**Sus scrofa DNASE1L1, Deoxyribonuclease-1-like 1**

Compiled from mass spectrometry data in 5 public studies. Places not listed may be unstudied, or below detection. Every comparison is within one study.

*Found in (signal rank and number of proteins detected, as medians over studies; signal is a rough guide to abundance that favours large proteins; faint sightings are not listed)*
longissimus dorsi muscle — no. 2600 of 5100 (1 study)
lung — no. 2700 of 4600 (1 study)
lung — no. 3700 of 6100 (1 study)
pituitary gland — no. 4000 of 6400 (1 study)

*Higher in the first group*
360 days vs 60 days of age, in backfat of Ningxiang barrow pigs: 1.3-fold (n=3)